SAGA-associated factor 29 (SGF29) in Homo sapiens

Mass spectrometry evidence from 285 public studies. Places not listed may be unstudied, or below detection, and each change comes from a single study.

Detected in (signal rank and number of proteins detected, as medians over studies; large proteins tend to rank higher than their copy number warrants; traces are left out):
  KM12 cells [#1700 of 6700 (1 study)]
  HEK293T cells (Homo sapiens with Severe acute respiratory syndrome coronavirus 2) [#1600 of 5200 (1 study)]
  blastocyst [#1800 of 5800 (1 study)]
  mammary xenograft tumor (Homo sapiens with Mus musculus) [#2300 of 8100 (1 study)]
  VL-17A cells [#2400 of 6100 (1 study)]
  iPSC-derived macrophages [#3000 of 9100 (1 study)]
  testis [#2400 of 5700 (1 study)]
  iPSC-derived cardiomyocytes [#3100 of 8600 (2 studies, 2200 to 4000)]
  Flp-In 293 cells [#3000 of 7700 (1 study)]
  OCI-AML3 cells [#1900 of 2900 (1 study)]
  SK-MEL-2 cells [#2800 of 6600 (1 study)]
  neural stem cells [#3200 of 8400 (2 studies, 2600 to 3800)]
  skin tumor [#2900 of 6500 (1 study)]
  Flp-In T-REx 293 cells [#3300 of 8300 (1 study)]
  HL-60 cells [#2800 of 5600 (2 studies, 2400 to 3100)]
  T47D cells [#2600 of 4800 (1 study)]
  Ishikawa cells [#3100 of 6800 (1 study)]
  PANC-1 cells [#3400 of 7800 (3 studies, 1700 to 4800)]
  NT2-D1 cells [#2700 of 4800 (1 study)]
  BeWo b30 cells [#2400 of 4000 (1 study)]
  Merkel cell carcinoma xenograft tumor (Homo sapiens with Mus musculus) [#4000 of 11000 (1 study)]
  MD55A3 cells [#3400 of 7700 (1 study)]
  Hep3B2.1-7 cells [#3200 of 6600 (1 study)]
  DLD-1 cells [#3800 of 8900 (3 studies, 2500 to 5000)]
  1321N1 cells [#4200 of 11000 (1 study)]
  prostate cancer cells [#4000 of 9600 (1 study)]
  adrenal gland [#3200 of 6300 (1 study)]
  U937 cells [#3300 of 6400 (3 studies, 2000 to 3300)]
  medulloblastoma [#3700 of 8200 (1 study)]
  SW480 cells [#3800 of 8500 (3 studies, 3400 to 4300)]
  medulloblastoma tumor [#3800 of 8300 (1 study)]
  SNU-423 cells [#3400 of 6600 (1 study)]
  HEL cells [#3100 of 5500 (1 study)]
  SUM159PT cells [#3400 of 6400 (1 study)]
  U1 cells (Homo sapiens with Human immunodeficiency virus 1) [#3400 of 6400 (1 study)]
  trophectoderm-like cells [#3900 of 8600 (1 study)]
  HEK293T cells [#3600 of 7100 (18 studies, middle half 3000 to 3900)]
  cancer cell lines [#3600 of 7300 (1 study)]
  H1299 cells [#3700 of 7500 (2 studies, 3000 to 4400)]
  T-REx-293 cells [#4100 of 8900 (1 study)]
  lymphoma cell lines [#4100 of 9100 (1 study)]
  A549 cells [#3900 of 8000 (8 studies, middle half 3400 to 5300)]
  A549 cells (Homo sapiens with Human adenovirus C serotype 5) [#3300 of 5600 (1 study)]
  22Rv1 cells [#3600 of 6700 (3 studies, 200 to 4800)]
  NCI-H2030 cells [#3900 of 7900 (1 study)]
  KYSE-270 cells [#4000 of 8300 (1 study)]
  HFFF-TERT fibroblasts (Homo sapiens with human cytomegalovirus) [#3400 of 5800 (1 study)]
  T-ALL cells [#3900 of 7500 (1 study)]
  K562 cells [#3700 of 7000 (13 studies, middle half 3100 to 4400)]
  LNCaP AI cells [#3700 of 6700 (1 study)]
  SK-MEL-147 cells [#4000 of 8000 (1 study)]
  BT-549 cells [#3500 of 6100 (2 studies, 2400 to 4700)]
  NCI-H1975 cells [#4000 of 7900 (1 study)]
  NCI-H1568 cells [#3800 of 7200 (1 study)]
  KM12L4a cells [#3400 of 5600 (1 study)]
  mesenchymal stem cells [#3800 of 6800 (1 study)]
  leukemic stem/progenitor cells [#4100 of 7800 (1 study)]
  LP-1 cells [#4200 of 8100 (1 study)]
  neutrophils [#3300 of 5000 (1 study)]
  RC-K8 cells [#4200 of 7800 (1 study)]
  iPSC-derived neural cells [#4300 of 8300 (1 study)]
  A375 cells [#3900 of 6800 (7 studies, 1800 to 4500)]
  mobilized peripheral blood CD34+ cells [#4400 of 8300 (1 study)]
  hTERT RPE-1 cells [#4200 of 7800 (2 studies, 3500 to 4900)]
  OCI-Ly1 cells [#4300 of 7900 (1 study)]
  SK-N-BE(2) cells [#3700 of 6000 (1 study)]
  U2OS cells [#4200 of 7600 (7 studies, 3300 to 5000)]
  MCF-7 cells [#4200 of 7400 (11 studies, middle half 3700 to 4400)]
  melanoma cells [#4200 of 7400 (1 study)]
  A2780 cells [#4200 of 7600 (2 studies, 4000 to 4500)]
  RKO cells [#4000 of 6600 (2 studies, 3300 to 4600)]
  HMy2.C1R cells [#4300 of 7700 (1 study)]
  SH-SY5Y cells [#4300 of 8000 (8 studies, middle half 3900 to 4900)]
  colon cancer cells [#3800 of 6100 (1 study)]
  Huh7 cells (Homo sapiens with MERS coronavirus) [#4100 of 6900 (1 study)]
  HAP1 cells [#4200 of 7400 (6 studies, 3100 to 4800)]
  LM2 cells [#4100 of 7100 (1 study)]
  HT-1080 cells [#4600 of 8900 (1 study)]
  HFFF-TERT fibroblasts (Homo sapiens with Human betaherpesvirus 5) [#3900 of 6200 (1 study)]
  SCaBER cells [#3600 of 5400 (1 study)]
  D283 Med cells [#4800 of 9600 (1 study)]
  OPM-2 cells [#4500 of 8100 (1 study)]
  HEK293 Flp-In cells [#4600 of 8400 (1 study)]
  MEL202 R625G-DEG cells [#4400 of 7900 (1 study)]
  H441 cells [#4400 of 7700 (2 studies, 3900 to 4800)]
  CD4+ CAR-T cells [#3600 of 5100 (1 study)]
  induced neurons [#4200 of 7000 (2 studies, 3500 to 4900)]
  TIG-3 cells [#4100 of 6700 (1 study)]
  Ramos cells [#4100 of 6700 (2 studies, 4000 to 4200)]
  THP-1 cells [#3900 of 6100 (4 studies, 3400 to 4300)]
  OVCAR-3 cells [#4700 of 8700 (2 studies, 4600 to 4700)]
  GP2d cells [#4100 of 6700 (1 study)]
  HCT116 cells [#4300 of 7400 (11 studies, middle half 3700 to 4700)]
  SaOS-2 cells [#4200 of 7000 (1 study)]
  pancreatic cancer cells [#4200 of 7000 (2 studies, 3900 to 4500)]
  HaCaT cells (Homo sapiens with Human alphaherpesvirus 1) [#3800 of 5800 (1 study)]
  fibroblasts [#4400 of 7600 (1 study)]
  CD4+ T cells [#4400 of 7700 (1 study)]
  Huh7 cells [#4400 of 7600 (7 studies, 3400 to 4900)]
  induced pluripotent stem cells [#4500 of 7700 (10 studies, middle half 3900 to 4900)]
  iPSC-derived astrocytes (Homo sapiens with JC polyomavirus) [#4500 of 7600 (1 study)]
  SW1990 cells [#4300 of 7000 (1 study)]
  iPSC-derived microglia [#4200 of 6700 (2 studies, 3800 to 4700)]
  BLM cells [#4600 of 7700 (1 study)]
  HPAC cells [#4100 of 6100 (1 study)]
  iPSC-derived neurons [#4700 of 8200 (2 studies, 4400 to 5000)]
  AML cells [#4000 of 6000 (1 study)]
  VCaP cells [#4100 of 6300 (2 studies, 3700 to 4500)]
  colorectal cancer organoids [#4100 of 6300 (2 studies, 4100 to 4200)]
  MDA-MB-231 cells [#5100 of 9300 (4 studies, 1300 to 6000)]
  mesangial cells [#4300 of 6800 (1 study)]
  K029A cells [#4300 of 6600 (1 study)]
  HEK293 cells [#4400 of 7200 (21 studies, middle half 3700 to 4800)]
  peripheral blood mononuclear cells [#4300 of 6600 (1 study)]
  SKM-1 cells [#4100 of 6000 (1 study)]
  Jurkat cells [#4600 of 7500 (9 studies, middle half 4000 to 4800)]
  A431 cells [#4700 of 8000 (2 studies)]
  BT-20 cells [#4800 of 8100 (1 study)]
  HUVEC-CS cells [#4100 of 5900 (1 study)]
  LPS141 cells [#4300 of 6600 (1 study)]
  SW620 cells [#4400 of 6800 (2 studies, 4300 to 4500)]
  MV4-11 cells [#4600 of 7400 (3 studies, 3500 to 4800)]
  HepG2 cells [#4800 of 8000 (6 studies, 4500 to 5700)]
  A549-hACE2 cells (Homo sapiens with Severe acute respiratory syndrome coronavirus 2) [#4400 of 6700 (1 study)]
  HT-29 cells [#5100 of 9100 (3 studies, 4400 to 6000)]
  A549-hACE2 cells [#4400 of 6700 (1 study)]
  293T cells [#4700 of 7600 (1 study)]
  MelJuSo cells [#4400 of 6700 (1 study)]
  293T cells (Homo sapiens with Severe acute respiratory syndrome coronavirus 2) [#4800 of 7600 (1 study)]
  BT-474 cells [#4300 of 6100 (3 studies, 2300 to 5200)]
  DAOY cells [#4600 of 7000 (1 study)]
  MM.1S cells [#4800 of 7600 (2 studies, 4400 to 5100)]
  SU.86.86 cells [#4900 of 7900 (1 study)]
  breast tumor [#4500 of 6700 (1 study)]
  EA.hy926 cells [#4900 of 7900 (2 studies, 4500 to 5300)]
  ARPE-19 cells [#5000 of 8300 (1 study)]
  Huh7 cells (Homo sapiens with Severe acute respiratory syndrome coronavirus 2) [#4800 of 7600 (1 study)]
  SEM cells [#5000 of 8100 (1 study)]
  MIA PaCa-2 cells [#4600 of 6900 (4 studies, 3300 to 4900)]
  cervical squamous cell carcinoma cells [#4400 of 6300 (1 study)]
  SK-MEL-28 cells [#5800 of 11000 (1 study)]
  MEG-01 cells [#4800 of 7400 (1 study)]
  embryoid bodies [#4800 of 7200 (1 study)]
  CD34+ hematopoietic stem/progenitor cells [#4700 of 7000 (1 study)]
  COR-L24 cells [#5200 of 8500 (1 study)]
  OECM-1 cells [#4600 of 6700 (1 study)]
  iPSC-derived neuronal cells [#5000 of 7600 (1 study)]
  HMC3 cells [#5200 of 8100 (2 studies, 4800 to 5600)]
  MDA-MB-468 cells [#5400 of 8800 (2 studies, 4400 to 6500)]
  KBM-7 cells [#5100 of 7500 (1 study)]
  EBC-1 cells [#4900 of 7100 (1 study)]
  cultured cancer cells [#5300 of 8300 (1 study)]
  SW1463 cells [#5400 of 8600 (1 study)]
  WM239A cells [#5000 of 7200 (1 study)]
  IMR-90 cells [#5100 of 7500 (1 study)]
  OV81.2 cells [#5000 of 7200 (1 study)]
  ovarian tumor [#5600 of 8900 (1 study)]
  LS180 cells [#6200 of 11000 (1 study)]
  MCF10A cells [#5400 of 7800 (2 studies, 4400 to 6500)]
  TT cells [#5600 of 8100 (1 study)]
  embryonic stem cells [#6000 of 9300 (2 studies, 5800 to 6200)]
  HaCaT cells [#5700 of 8400 (3 studies, 3700 to 5700)]
  lentoid bodies [#5900 of 8700 (1 study)]
  kidney tubular epithelial cells [#6200 of 9200 (1 study)]

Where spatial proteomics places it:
  nucleus [U2OS cells, NCI-H1568 cells, NCI-H1975 cells, NCI-H2009 cells, iNeurons]

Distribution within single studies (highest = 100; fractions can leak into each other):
  KYSE-270 cells 100, COR-L24 cells 60, SU.86.86 cells 53, TT cells 39
  HEK293T cells 100, Jurkat cells 79, CAL-33 cells 57, SK-N-AS cells 45
  MCF7 cells 100, SK-MEL-2 cells 85, LPS141 cells 80, NCI-H2030 cells 76, down to A431 cells 49
  fractions of neural stem cells: nucleus 100, whole 33, cytosol 23

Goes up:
  22Rv1 prostate cancer cells vs benign RWPE-1 cells, both in MEM, in human 22Rv1 prostate cancer cells vs human RWPE-1 benign prostate epithelial cells: 2.1x (n=3)
  doxycycline-induced EWSR1-FLI1 knockdown vs untreated, in human CHLA-10 Ewing sarcoma cells with doxycycline-inducible EWSR1-FLI1 shRNA: 2.3x (n=3)
  heat shock vs control, in crude chromatin fraction of human HEK293 cells: 2.4x (n=3)
  heat shock followed by recovery vs control, in crude chromatin fraction of human HEK293 cells: 2x (n=3)
  MG132 vs DMSO in complete medium, in human HEK293T cells: 1.8x (n=4)
  PNPLA3-I148M vs wild-type PNPLA3, both treated with oleic acid for 16 h, in human Hep3B hepatoma cells with endogenous PNPLA3 (HiBiT-tagged): 2.1x (n=8)
  day 12 vs day 0 of neuronal differentiation, in H9 human embryonic stem cells differentiating into induced neurons by NGN2 induction: 1.3x (n=2)
  iPSC 201B7 vs parental dermal fibroblasts, in human induced pluripotent stem cells 201B7 vs human dermal fibroblasts HDF1388 in culture: 1.6x (n=3)
  chronic BRAF-inhibitor resistant vs parental, both DMSO-treated, in human K029A melanoma cells: 1.6x (n=3)
  hydroxychloroquine vs water control, in human MIA PaCa-2 pancreatic cancer cells: quantified only in HCQ (n=3)
  compound T (48 h) vs DMSO, in human NCI-H660 cells: 2.2x (n=3)
  differentiated vs undifferentiated, wild type, in human SH-SY5Y neuroblastoma cells: 1.6x (n=3)

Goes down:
  PeS-9 (4 µM, 48 h) vs DMSO vehicle, in human 22Rv1 prostate cancer cells: 2.1x (n=3)
  A. baumannii outer membrane vesicles (100 μg/ml, 3 h) vs PBS, in human A549 lung epithelial cells: 1.4x (n=5)
  doxycycline-induced EWSR1-FLI1 knockdown vs untreated, in human A673 Ewing sarcoma cells with doxycycline-inducible EWSR1-FLI1 shRNA: 1.7x (n=3)
  cortical organoids (IDMA medium) vs undifferentiated iPSCs, in 10-week cortical organoids differentiated from human induced pluripotent stem cells vs human induced pluripotent stem cells (UCLiOO017-A-1 line): quantified only in iPSC (n=3)
  Zika virus infection vs mock, in empty-vector control cells, in human Huh7.5 hepatoma cells transduced with lentivirus: 7.4x (n=4)
  replicative senescent vs proliferative, both ATP-supplemented, in NP-40-soluble fraction of human IMR90 lung fibroblasts: 1.5x (n=4)
  Inflachromene (5 days) vs untreated, in proliferative early-passage human IMR90 lung fibroblasts: 1.7x (n=3)
  induced hepatocytes vs iPSCs, both control, in induced hepatocytes differentiated from human iPSCs in culture vs human induced pluripotent stem cells: 1.8x (n=5)
  day 60 vs day 5 of maturation, cTnC D65A mutant, in human iPSC-derived cardiomyocytes: 2.9x (n=3)
  iPSC-derived endothelial cells (day 21) vs undifferentiated iPSCs, in human iPSC-derived endothelial cells vs human induced pluripotent stem cells: 2.3x (n=3)
  day 17 of differentiation vs day 0, in human induced pluripotent stem cells differentiated into keratinocytes in culture: 1.5x (n=5)
  HSV-1 (MOI 0.1, 5 days) vs mock infection, in human iPSC-derived (KOLF2.1J) neurons differentiated for 21 days: 1.7x (n=3)
  HSV-1 (MOI 1, 5 days) vs mock infection, in human iPSC-derived (KOLF2.1J) neurons differentiated for 21 days: 1.5x (n=3)
  day 13 of differentiation vs day 0 iPSCs, in human Ff-I01 iPSCs differentiated into hepatocyte-like cells in 2D culture: 1.4x (n=3)
  day 17 of differentiation vs day 0 iPSCs, in human Ff-I01 iPSCs differentiated into hepatocyte-like cells in 2D culture: 2x (n=2)
  day 21 of differentiation vs day 0 iPSCs, in human Ff-I01 iPSCs differentiated into hepatocyte-like cells in 2D culture: 2.7x (n=3)
  palbociclib (7 days) vs DMSO, in serum-containing medium, in human MDA-MB-231 breast cancer cells: 1.5x (n=2)
  palbociclib (7 days) vs DMSO, serum-free medium for the last 24 h, in human MDA-MB-231 breast cancer cells: 1.4x (n=3)
  WEHI-092 (10 µM, 24 h) vs DMSO, in human MDA-MB-231 breast cancer cells: 1.6x (n=5)
  WEHI-092 (24 h) vs DMSO, in human MDA-MB-231 breast cancer cells: 1.6x (n=5)
  diclofenac (6 h) vs untreated, in primary human hepatocytes in culture: 2.1x (n=3)
  day 3 vs day 0 of neuronal induction, 2D culture, in human ReNcell neural stem cells differentiated into neurons: 1.4x (n=2)
  day 8 vs day 0 of neuronal induction, 2D culture, in human ReNcell neural stem cells differentiated into neurons: 1.5x (n=2)
  day 18 vs day 0 of neuronal induction, 2D culture, in human ReNcell neural stem cells differentiated into neurons: 1.6x (n=2)
  day 3 vs day 0 of neuronal induction, 3D culture, in human ReNcell neural stem cells differentiated into neurons: 1.3x (n=2); this study has 2 more such comparisons
  FT671 vs DMSO, undifferentiated, in human SH-SY5Y neuroblastoma cells: 2.4x (n=3)
  retinoic acid in 10% FBS for 6 days vs undifferentiated, in human SH-SY5Y neuroblastoma cells: 1.5x (n=3)
  retinoic acid then retinoic acid plus TPA in 3% FBS for 6 days vs undifferentiated, in human SH-SY5Y neuroblastoma cells: 1.7x (n=3)
  differentiation for 10 days vs undifferentiated, wild type, in human SH-SY5Y neuroblastoma cells: 1.7x (n=3)
  MVA infection (12 h) vs mock-infected (12 h), in PMA-differentiated human THP-1 macrophages: 1.3x (n=2)
  MVA infection with cytosine arabinoside (12 h) vs mock-infected (12 h), in PMA-differentiated human THP-1 macrophages: 1.3x (n=2)
  2% DMSO vs N2B27 medium without DMSO, in human naive pluripotent stem cells differentiated in 2D culture toward trophectoderm: 1.5x

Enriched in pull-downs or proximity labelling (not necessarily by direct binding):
  RAF1 catalytic domain-TurboID vs GFP-TurboID, both in full medium, in streptavidin pull-downs of biotinylated proteins from human cells with doxycycline-inducible TurboID fusions: 3.5x (n=3)
  RAF1 catalytic domain-TurboID vs GFP-TurboID, both serum starved for 20 h, in streptavidin pull-downs of biotinylated proteins from human cells with doxycycline-inducible TurboID fusions: 2.7x (n=3)
  BirA*-ARGLU1 pull-down vs BirA* alone, both vehicle-treated, in BioID streptavidin pull-downs of BirA*-ARGLU1 from human Flp-In T-REx 293 cells vs streptavidin pull-downs of BirA* control from human Flp-In T-REx 293 cells: quantified only in ARGLU1 vehicle (n=2)
  BirA*-GR pull-down vs BirA* alone, both with dexamethasone, in BioID streptavidin pull-downs of BirA*-GR from human Flp-In T-REx 293 cells vs streptavidin pull-downs of BirA* control from human Flp-In T-REx 293 cells: quantified only in GR Dex (n=2)
  base-edited endogenous p53-BirA* fusion vs uncut T2A-BirA* cells (no guide RNA), in streptavidin pull-downs from human HCT116 cells: 2.2x (n=3)
  anti-IGF2BP3 pull-down vs control IgG, tunicamycin, in anti-IGF2BP3 or control IgG immunoprecipitates from human HCT116 cells: quantified only in IGF2BP3 tunicamycin (n=3)
  N-terminal BirA-PAX3-FOXO1 proximity labelling vs BirA alone, in streptavidin pull-downs of biotinylated proteins from human HEK293T cells: quantified only in N-BirA PAX3-FOXO1 (n=4)
  C-terminal BirA-PAX3-FOXO1 proximity labelling vs BirA alone, in streptavidin pull-downs of biotinylated proteins from human HEK293T cells: quantified only in C-BirA PAX3-FOXO1 (n=4)
  PSMA4-BirA* pull-down vs BirA* alone, in streptavidin pull-downs from human HEK293T (Flp-In T-REx 293) cells with tetracycline-induced expression of the biotin ligase BirA*, grown with biotin: 3.3x (n=4)

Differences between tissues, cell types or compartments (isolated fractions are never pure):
  nucleus vs cytosol, resting cells, in Homo sapiens CD4+ T cells: 4.6x higher (n=3)
  nucleus vs whole cell input, in human neural stem cells: 2.7x higher (n=4)
  nucleus vs cytosol, in human neural stem cells: 3.8x higher (n=4)